== SMG7 – Nonsense-mediated mRNA decay factor SMG7 in Homo sapiens [Q92540] ==

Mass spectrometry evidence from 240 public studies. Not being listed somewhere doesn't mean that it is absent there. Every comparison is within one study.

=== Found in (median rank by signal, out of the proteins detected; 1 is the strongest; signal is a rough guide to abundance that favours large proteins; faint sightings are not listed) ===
- D283 Med cells — rank 1100 of 9600 (1 study)
- Flp-In 293 cells — rank 1200 of 7700 (1 study)
- HEK293 Flp-In cells — rank 1300 of 8400 (1 study)
- lymphoma cell lines — rank 1600 of 9100 (1 study)
- OCI-Ly1 cells — rank 1600 of 7900 (1 study)
- heart left ventricle — rank 1400 of 5500 (1 study)
- umbilical vein endothelial cells — rank 2100 of 6500 (1 study)
- NALM-6 cells — rank 2400 of 8100 (1 study)
- JJN-3 cells — rank 2400 of 8400 (1 study)
- Caco-2 cells — rank 2100 of 6000 (2 studies, 1000 to 3100)
- NCI-H929 cells — rank 2600 of 8500 (1 study)
- THP-1 macrophages (Homo sapiens with Vaccinia virus) — rank 2700 of 7200 (1 study)
- pluripotent stem cells — rank 2400 of 5600 (1 study)
- SNU-C5 cells (Homo sapiens with Escherichia coli) — rank 3100 of 9100 (1 study)
- AML cells — rank 2500 of 5700 (1 study)
- SNU-C5 cells — rank 3000 of 8000 (1 study)
- RC-K8 cells — rank 3000 of 7800 (1 study)
- T-REx-293 cells — rank 3400 of 8900 (1 study)
- Flp-In T-REx 293 cells — rank 3400 of 8300 (1 study)
- MM.1S cells — rank 3300 of 7600 (2 studies, 2600 to 3900)
- 1321N1 cells — rank 3900 of 11000 (1 study)
- MDA-MB-468 cells — rank 3900 of 11000 (1 study)
- HPAC cells — rank 3000 of 6100 (1 study)
- MAST109 cells — rank 3600 of 8700 (1 study)
- Hs 578T cells — rank 2900 of 5500 (1 study)
- colon goblet cells — rank 3300 of 6800 (1 study)
- induced neurons — rank 3500 of 7800 (2 studies, 2800 to 4200)
- LNCaP AI cells — rank 3300 of 6700 (1 study)
- 22Rv1 cells — rank 3400 of 7000 (2 studies, 2400 to 4400)
- MOLT-4 cells — rank 2900 of 5000 (1 study)
- HFFF-TERT fibroblasts (Homo sapiens with human cytomegalovirus) — rank 3500 of 7300 (1 study)
- MCF7 and T47D cells — rank 3500 of 7400 (1 study)
- Mast97 cells — rank 3800 of 8700 (1 study)
- HL-60 cells — rank 3000 of 5600 (2 studies, 3000 to 3100)
- cultured breast cell line — rank 3400 of 6900 (1 study)
- melanoma cells — rank 3500 of 7400 (1 study)
- HCT116 cells — rank 3700 of 8100 (8 studies, middle half 3500 to 4300)
- MD55A3 cells — rank 3600 of 7700 (1 study)
- hTERT RPE-1 cells — rank 3500 of 7100 (1 study)
- U937 cells — rank 3500 of 7300 (1 study)
- cancer cell lines — rank 3500 of 6900 (2 studies, 3000 to 3900)
- A375 cells — rank 3800 of 8000 (5 studies, 2000 to 4500)
- HAP1 cells — rank 3700 of 7400 (4 studies, 1400 to 6200)
- HaCaT cells (Homo sapiens with Human alphaherpesvirus 1) — rank 3500 of 6600 (1 study)
- osteosarcoma cells — rank 3600 of 7100 (1 study)
- Panc 10.05 cells — rank 3200 of 5500 (1 study)
- OCI-AML3 cells — rank 2900 of 4500 (2 studies, 2000 to 3900)
- head and neck squamous cell carcinoma tumor — rank 4200 of 9200 (1 study)
- KCNR cells — rank 4100 of 8700 (1 study)
- DAOY cells — rank 3700 of 7000 (1 study)
- UT-7 cells — rank 3400 of 5900 (1 study)
- TEX cells — rank 3700 of 6800 (1 study)
- NB1 cells — rank 4100 of 8300 (2 studies, 2300 to 6000)
- bone marrow mesenchymal stem cells — rank 3800 of 7100 (1 study)
- colorectal tumor — rank 4100 of 8000 (2 studies, 3200 to 5000)
- giant cell tumor of bone cells — rank 3800 of 7000 (1 study)
- KBM-7 cells — rank 4000 of 7500 (1 study)
- SH-SY5Y cells — rank 4300 of 8600 (8 studies, middle half 3600 to 4600)
- HEK293 cells — rank 4100 of 7700 (11 studies, middle half 3500 to 5000)
- K562 cells — rank 4000 of 7300 (13 studies, middle half 3000 to 4200)
- A673 cells — rank 3800 of 6300 (1 study)
- VL-17A cells — rank 3700 of 6100 (1 study)
- SK-MEL-28 cells — rank 4900 of 11000 (1 study)
- MDA-MB-231 cells — rank 4000 of 7100 (8 studies, middle half 2800 to 5000)
- iPSC-derived neural cells — rank 4300 of 8300 (1 study)
- embryonic stem cells — rank 4500 of 9000 (3 studies, 4000 to 4600)
- T47D cells — rank 4000 of 6900 (1 study)
- SEM cells — rank 4400 of 8100 (1 study)
- induced pluripotent stem cells — rank 4300 of 7800 (8 studies, middle half 4100 to 4900)
- ovarian clear cell carcinoma cells — rank 3800 of 6100 (1 study)
- KM12 cells — rank 4000 of 6700 (1 study)
- K029A cells — rank 4000 of 6600 (1 study)
- Jurkat cells — rank 4200 of 7500 (9 studies, middle half 3800 to 5000)
- HMC3 cells — rank 4400 of 8100 (2 studies, 3400 to 5400)
- organotypic epidermis — rank 4000 of 6700 (1 study)
- Calu-3 cells (Homo sapiens with Severe acute respiratory syndrome coronavirus 2) — rank 4200 of 7400 (1 study)
- RKO cells — rank 4100 of 7000 (3 studies, 2400 to 4700)
- PANC-1 cells — rank 4100 of 6800 (2 studies, 3400 to 4800)
- T-ALL cells — rank 4300 of 7500 (1 study)
- MIA PaCa-2 cells — rank 4100 of 6900 (4 studies, 2700 to 5500)
- iPSC-derived neuronal cells — rank 4300 of 7600 (1 study)
- mesangial cells — rank 4100 of 6800 (1 study)
- stem cell-derived cerebral organoids — rank 3700 of 5600 (1 study)
- HEL92.1.7 cells — rank 3800 of 5800 (1 study)
- KG-1 cells — rank 3900 of 6000 (1 study)
- osteoblasts — rank 4200 of 7100 (1 study)
- WM239A cells — rank 4300 of 7200 (1 study)
- HEL cells — rank 3700 of 5500 (1 study)
- BT-20 cells — rank 4600 of 8100 (1 study)
- HMy2.C1R cells — rank 4500 of 7700 (1 study)
- TIG-3 cells — rank 4200 of 6700 (1 study)
- MEL202 R625G-DEG cells — rank 4500 of 7900 (1 study)
- PSN1 cells — rank 4800 of 8900 (1 study)
- LP-1 cells — rank 4600 of 8100 (1 study)
- HEK293T cells — rank 4500 of 7600 (13 studies, middle half 4300 to 4600)
- Ramos cells — rank 4200 of 6700 (2 studies, 4100 to 4300)
- Kasumi-1 cells — rank 4000 of 5900 (1 study)
- prefrontal cortex — rank 4800 of 8500 (1 study)
- OPM-2 cells — rank 4700 of 8100 (1 study)
- QBI-293 cells — rank 4300 of 7000 (1 study)
- A549 cells — rank 4400 of 7200 (6 studies, 4100 to 6100)
- NCI-H660 cells — rank 5000 of 9500 (1 study)
- SK-N-BE(2) cells — rank 4500 of 7600 (1 study)
- SD-1 cells — rank 4000 of 5700 (1 study)
- LNCaP cells — rank 4900 of 8800 (1 study)
- PC-3 cells — rank 4500 of 7200 (4 studies, 3800 to 6000)
- U2OS cells — rank 4700 of 7800 (6 studies, 3200 to 6400)
- colon organoids — rank 4600 of 7500 (1 study)
- SKM-1 cells — rank 4100 of 6000 (1 study)
- OECM-1 cells — rank 4300 of 6700 (1 study)
- mesenchymal stem cells — rank 4400 of 6900 (2 studies, 3800 to 5100)
- HaCaT cells — rank 4900 of 8400 (3 studies, 3300 to 5200)
- PLB-985 cells — rank 4100 of 5900 (1 study)
- iPSC-derived cardiomyocytes — rank 5000 of 8600 (2 studies, 4100 to 5800)
- MCF-7 cells — rank 4600 of 7400 (11 studies, middle half 4100 to 5200)
- TT cells — rank 4800 of 8100 (1 study)
- A2780 cells — rank 4700 of 7600 (2 studies, 4600 to 4800)
- cultured cancer cells — rank 4900 of 8300 (1 study)
- SW1990 cells — rank 4500 of 7000 (1 study)
- LS180 cells — rank 5700 of 11000 (1 study)
- fibroblasts (Homo sapiens with Murine respirovirus) — rank 4700 of 7300 (1 study)
- Huh7 cells — rank 5600 of 10000 (2 studies, 5100 to 6100)
- MFM223 and MDA-MB-231 cells — rank 4600 of 6900 (1 study)
- KYSE-270 cells — rank 5000 of 8300 (1 study)
- KM12C cells — rank 4600 of 6800 (1 study)
- AsPC-1 cells — rank 4600 of 6700 (1 study)
- SW480 cells — rank 5100 of 8500 (3 studies, 4800 to 5400)
- fibroblasts — rank 4800 of 7300 (1 study)
- BT-549 cells — rank 4800 of 7200 (2 studies)
- HFFF-TERT fibroblasts (Homo sapiens with Human betaherpesvirus 5) — rank 5000 of 7800 (1 study)
- HT-29 cells — rank 5400 of 9100 (3 studies, 2400 to 6100)
- MCF10A cells — rank 5300 of 8400 (2 studies, 4900 to 5600)
- prostate cancer cells — rank 5700 of 9600 (1 study)
- 293T cells — rank 5100 of 7600 (1 study)
- trophectoderm-like cells — rank 5400 of 8600 (1 study)
- SUM159PT cells — rank 5000 of 7200 (1 study)
- embryoid bodies — rank 5000 of 7200 (1 study)
- SW620 cells — rank 5000 of 7300 (2 studies, 4600 to 5500)
- HT-1080 cells — rank 5500 of 8500 (2 studies, 5100 to 5800)
- LM2 cells — rank 5100 of 7400 (1 study)
- 293T cells (Homo sapiens with Severe acute respiratory syndrome coronavirus 2) — rank 5200 of 7600 (1 study)
- 1BR3-hTERT cells — rank 5200 of 7400 (1 study)
- ARPE-19 cells — rank 5500 of 8300 (1 study)
- foreskin fibroblasts — rank 5700 of 9000 (1 study)
- lung endothelial cells — rank 5600 of 8500 (1 study)
- LS1034 cells — rank 5400 of 7900 (1 study)
- HepG2 cells — rank 5700 of 8500 (3 studies, 5100 to 6400)
- kidney endothelial cells — rank 5700 of 8500 (1 study)
- Merkel cell carcinoma xenograft tumor (Homo sapiens with Mus musculus) — rank 6400 of 11000 (1 study)
- HUVEC — rank 5700 of 8500 (1 study)
- SW1463 cells — rank 5800 of 8600 (1 study)
- aortic endothelial cells — rank 5800 of 8600 (1 study)
- kidney tubular epithelial cells — rank 6000 of 9200 (1 study)
- brain endothelial cells — rank 5800 of 8500 (1 study)
- blood outgrowth endothelial cells — rank 5700 of 8300 (1 study)
- glioblastoma cells — rank 5900 of 8700 (2 studies, 4900 to 6800)
- medulloblastoma — rank 5700 of 8200 (1 study)
- iPSC-derived dopaminergic neurons — rank 5900 of 8800 (1 study)
- medulloblastoma tumor — rank 5800 of 8300 (1 study)
- endothelial colony forming cells — rank 5800 of 8300 (1 study)
- cardiac endothelial cells — rank 5800 of 8400 (1 study)
- liver endothelial cells — rank 5900 of 8400 (1 study)
- lentoid bodies — rank 6000 of 8700 (1 study)

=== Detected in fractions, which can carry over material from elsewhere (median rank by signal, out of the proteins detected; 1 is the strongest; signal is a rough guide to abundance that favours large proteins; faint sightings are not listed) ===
- SW480 cells, culture medium — rank 1100 of 5100 (1 study)

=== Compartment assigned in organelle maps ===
- cytosol, including cytoskeleton — HCC827 cells, U251 cells

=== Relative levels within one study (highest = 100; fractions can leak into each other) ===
- SH-4 cells 100, RPMI-7951 cells 57, A375 cells 50, G-361 cells 29, down to SK-MEL-1 cells 24
- HPAC cells 100, Panc 10.05 cells 76, PANC-1 cells 68, MIA PaCa-2 cells 35, down to AsPC-1 cells 35

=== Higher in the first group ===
- BRG1 knockout after 8 months vs early time point — human HCT116 colorectal cancer cells — 1.3× (n=2)
- auxin-induced UPF1 depletion (24 h) vs DMSO — human HCT116 cells with auxin-inducible degron-tagged UPF1 — 1.5× (n=4)
- iPSC 201B7 vs parental dermal fibroblasts — human induced pluripotent stem cells 201B7 vs human dermal fibroblasts HDF1388 in culture — 2.3× (n=3)
- chronic BRAF-inhibitor resistant vs parental, both DMSO-treated — human K029A melanoma cells — 1.4× (n=3)

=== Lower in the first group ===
- adrenocortical tumour vs normal adrenal tissue — adrenal gland tissue from children — 1.5× (n=32)
- cortical organoids (IDMA medium) vs undifferentiated iPSCs — 10-week cortical organoids differentiated from human induced pluripotent stem cells vs human induced pluripotent stem cells (UCLiOO017-A-1 line) — 4.1× (n=3)
- 17-AAG vs DMSO, in wild-type cells — human cultured cell line — 1.8× (n=3)
- embryoid bodies vs iPSCs — embryoid bodies differentiated from human hi12 iPSCs vs human hi12 induced pluripotent stem cells — 1.4× (n=3)
- CB039 (24 h) vs DMSO — human HCT-116 colon cancer cells — 1.6× (n=4)
- venetoclax-azacitidine resistant subline vs parental — human HL-60 acute myeloid leukemia cells — 2.7× (n=4)
- Torin2 (24 h) vs DMSO — human HMC3 microglial cells — 1.8× (n=3)
- PHD2 and GSTP1 double knockout vs control — human HT29 colorectal cancer cells — 1.6× (n=3)
- induced hepatocytes vs iPSCs, both control — induced hepatocytes differentiated from human iPSCs in culture vs human induced pluripotent stem cells — 2.1× (n=5)
- day 4 vs day 0 of neuronal differentiation — H9 human embryonic stem cells differentiating into induced neurons by NGN2 induction — 1.5× (n=2)
- day 6 vs day 0 of neuronal differentiation — H9 human embryonic stem cells differentiating into induced neurons by NGN2 induction — 1.5× (n=2)
- day 8 vs day 0 of neuronal differentiation — H9 human embryonic stem cells differentiating into induced neurons by NGN2 induction — 1.3× (n=2)
- day 10 vs day 0 of neuronal differentiation — H9 human embryonic stem cells differentiating into induced neurons by NGN2 induction — 1.4× (n=2)
- day 7 of neuronal induction vs undifferentiated iPSCs — human iPSC-derived cells carrying doxycycline-inducible NGN2, cultured feeder-free — 1.6× (n=3)
- day 60 vs day 5 of maturation, cTnC D65A mutant — human iPSC-derived cardiomyocytes — 3× (n=3)
- day 10 of neuronal differentiation vs undifferentiated iPSCs — human KOLF2.1J iPSCs differentiated into neurons in culture — 2.7× (n=5)
- day 14 of neuronal differentiation vs undifferentiated iPSCs — human KOLF2.1J iPSCs differentiated into neurons in culture — 4× (n=5)
- day 21 of neuronal differentiation vs undifferentiated iPSCs — human KOLF2.1J iPSCs differentiated into neurons in culture — 2.8× (n=5)
- day 3 vs day 0 of doxycycline-induced NGN3 differentiation — human NGN3-inducible iPSC-derived neurons (NGN3m line) differentiated in culture — 1.9× (n=3)
- day 5 vs day 0 of doxycycline-induced NGN3 differentiation — human NGN3-inducible iPSC-derived neurons (NGN3m line) differentiated in culture — quantified only in Day 0 (n=3)
- day 7 of differentiation vs day 0 iPSCs — human Ff-I01 iPSCs differentiated into hepatocyte-like cells in 2D culture — 1.5× (n=3)
- day 9 of differentiation vs day 0 iPSCs — human Ff-I01 iPSCs differentiated into hepatocyte-like cells in 2D culture — 1.5× (n=3)
- day 11 of differentiation vs day 0 iPSCs — human Ff-I01 iPSCs differentiated into hepatocyte-like cells in 2D culture — 1.5× (n=3)
- day 13 of differentiation vs day 0 iPSCs — human Ff-I01 iPSCs differentiated into hepatocyte-like cells in 2D culture — 2.4× (n=3); this study has 2 more such comparisons
- PMA vs untreated, in SNORD127-inactivated cells — human K562 cells with SNORD127 gene inactivated — 1.5× (n=3)
- LNCaP prostate cancer cells vs benign RWPE-1 cells, both in MEM — human LNCaP prostate cancer cells vs human RWPE-1 benign prostate epithelial cells — 1.6× (n=3)
- compound T (48 h) vs DMSO — human LNCaP cells — 1.7× (n=3)
- STARD7 shRNA knockdown vs control shRNA — human MCF7 breast cancer cells — 1.6× (n=3)
- radioresistant vs parental (radiosensitive) — human MDA-MB-231 triple-negative breast cancer cells — 2.9× (n=3)
- RMC-7977 (168 h) vs DMSO — human PANC-1 pancreatic cancer cells — 1.5× (n=3)
- 5 uM brequinar (24 h) vs DMSO — human PaTu-8988T pancreatic cancer cells — 1.5× (n=3)
- compound T (48 h) vs DMSO — human PC3 cells — 1.5× (n=3)
- day 3 vs day 0 of neuronal induction, 2D culture — human ReNcell neural stem cells differentiated into neurons — 1.4× (n=2)
- 10 µM TBBPA vs DMSO (8 days) — in vitro differentiated human SGBS adipocytes — 1.8× (n=4)
- TA shRNA knockdown vs no knockdown, both with doxycycline for 9 days — human WaGa Merkel cell carcinoma cells — 2.3× (n=3)

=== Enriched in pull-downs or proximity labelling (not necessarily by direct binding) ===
- FLAG-SMG5 pull-down vs FLAG control — anti-FLAG pull-downs from doxycycline-induced human Flp-In T-REx 293 stable cell lines — quantified only in SMG5 bait (n=4)
- FLAG-SMG5 1-853 pull-down vs FLAG control — anti-FLAG pull-downs from doxycycline-induced human Flp-In T-REx 293 stable cell lines — quantified only in SMG5 1-853 bait (n=4)
- FLAG-TurboID-UPF1 vs FLAG-TurboID alone, in wild-type cells — streptavidin pull-downs of biotinylated proteins from human Flp-In T-REx 293 cells expressing FLAG-TurboID constructs — quantified only in UPF1 WT (n=3)
- BirA-ADAR1 p150 vs BirA-GFP, both poly(I:C) treated — BioID proximity-labeling pull-downs from human Flp-In T-REx 293 cells — quantified only in p150 poly(I:C) (n=3)
- BirA-ADAR1 p150 EAA mutant vs BirA-GFP, both poly(I:C) treated — BioID proximity-labeling pull-downs from human Flp-In T-REx 293 cells — quantified only in p150 EAA poly(I:C) (n=3)
- RNA4.9 sense probe vs antisense probe — lncRNA RAP-MS pull-downs from human foreskin fibroblasts lytically infected with HCMV Toledo — quantified only in RNA4.9 sense (n=2)
- base-edited endogenous p53-BirA* fusion vs uncut T2A-BirA* cells (no guide RNA) — streptavidin pull-downs from human HCT116 cells — 5.3× (n=3)
- BirA*-FLAG-HDLBP induced (doxycycline) vs uninduced, both with biotin — streptavidin pull-downs of biotinylated proteins from human HEK293 Flp-In T-REx cells carrying BirA*-FLAG-HDLBP — quantified only in HDLBP BioID (n=2)
- RAB5C-SAMM50 split-TurboID vs SAMM50 C-terminal half alone, steady state — streptavidin pull-downs of biotinylated proteins from human HEK293 cells expressing split-TurboID constructs — quantified only in RAB5C-SAMM50 split (n=3)
- wild-type TTP-APEX2 pull-down vs GFP-APEX2 pull-down — streptavidin pull-downs of APEX2-labelled proteins from human HEK293 cells expressing APEX2-fused constructs — 2.8× (n=3)
- HA-miniTurboID-DPP9 S730A pull-down vs cells without bait, both with thapsigargin — streptavidin pull-downs of biotinylated proteins from human HEK293 DPP9 knockout Flp-In T-REx cells — quantified only in mTB-DPP9 S730A bait (n=2)
- GlcNAz labeling vs no GlcNAz — GlcNAz click-chemistry pull-downs from human HEK293T cells — 6.4× (n=3)
- C-terminal BirA-PAX3-FOXO1 proximity labelling vs BirA alone — streptavidin pull-downs of biotinylated proteins from human HEK293T cells — 3.2× (n=4)
- TRMT112-BirA* pull-down vs BirA* alone — BioID streptavidin pull-downs from human HEK293T cells — 3.4× (n=5)
- wild-type TTP-APEX2 pull-down vs GFP-APEX2 control — streptavidin pull-downs of APEX2-labelled proteins from doxycycline-induced human HEK293T cells expressing APEX2 fusion constructs — 3.5× (n=3)
- TurboID::SQSTM1 pull-down vs TurboID alone — streptavidin pull-downs of biotinylated proteins from human HEK-293T cells transduced with lentiviral constructs — 15× (n=4)
- Kv1.3-TurboID fusion pull-down vs non-TurboID control pull-down — streptavidin pull-downs of biotinylated proteins from human Jurkat T cells — quantified only in Kv1.3-TurboID (n=3)
- UltraID-MALT1 wild type vs UltraID-P2A-MALT1 control — streptavidin pull-downs of biotin-labelled proteins from MALT1-knockout Jurkat cells reconstituted with UltraID constructs — quantified only in UltraID-MALT1 wt (n=3)
- D-DAM21 pull-down vs L-DAM21 pull-down — streptavidin pull-downs with biotinylated monobodies from human K562 cell lysate — quantified only in D-DAM21 (n=3)
- TYK2-TurboID vs TurboID-GFP-NES, no IFN-α2 — streptavidin pull-downs of biotinylated proteins from human MRC-5/hTERT lung fibroblasts expressing TurboID fusions — 9.9× (n=3)
- TYK2-TurboID vs TurboID-GFP-NES, both with IFN-α2 for 20 min — streptavidin pull-downs of biotinylated proteins from human MRC-5/hTERT lung fibroblasts expressing TurboID fusions — 8.2× (n=3)
- TurboID-CSN5 with biotin vs without biotin — streptavidin pull-downs from human RPMI8226 cells expressing TurboID-CSN5 — 2.7× (n=3)
- myc-BirA*-TLE3 proximity labelling vs myc-BirA* alone — streptavidin pull-downs from human U2OS cells expressing myc-BirA* constructs — quantified only in TLE3 bait (n=2)
- MX2-TurboID fusion vs TurboID released from MX2 (T2A control), no interferon — streptavidin pull-downs of biotinylated proteins from human U87-MG cells expressing doxycycline-induced MX2 constructs with TurboID — 5.3× (n=4)
- MX2-TurboID fusion vs TurboID released from MX2 (T2A control), both infected with HSV-1 — streptavidin pull-downs of biotinylated proteins from human U87-MG cells expressing doxycycline-induced MX2 constructs with TurboID — 5.8× (n=4)

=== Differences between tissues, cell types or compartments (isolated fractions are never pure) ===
- foreskin fibroblasts vs H9 embryonic stem cells — Homo sapiens — 1.6× lower (n=3)

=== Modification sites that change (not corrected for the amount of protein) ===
- S520 phosphorylation (Q92540): 10% serum (10 min) vs untreated — human ML-1 cells — 3.2× lower (n=4)
- S520 phosphorylation (Q92540): cisplatin for 24 h vs untreated, V5-CT45 cells — human OVCAR5 ovarian cancer cells — 2.4× lower (n=4)
- S781 phosphorylation (Q92540): hypoxia and glucose deprivation vs normoxia and glucose-replete — human 5637 bladder cancer cells — 2.4× lower (n=3)
- S781 phosphorylation (Q92540): activation for 6 h vs unstimulated — human Jurkat T cells — 1.9× lower (n=3)
- S781 phosphorylation (Q92540): long-term estrogen-deprived (LTED) vs parental, both serum-starved and unstimulated — human MCF7 breast cancer cells — 6.8× lower (n=3)
- S897 phosphorylation (Q92540): 10% serum (10 min) vs untreated — human ML-1 cells — 1.6× lower (n=4)
- T624 phosphorylation (Q92540): LB-100 (4 µM, 12 h) vs untreated — human SW-480 colorectal adenocarcinoma cells — 3.4× higher (n=4)
- Y944 phosphotyrosine (Q92540): BTK L528W vs wild-type BTK, both DMSO-treated — human TMD8 lymphoma cells expressing BTK — 1.6× lower (n=2)
- Y944 phosphotyrosine (Q92540): pirtobrutinib vs DMSO in wild-type BTK cells — human TMD8 lymphoma cells expressing BTK — 2.3× lower (n=2)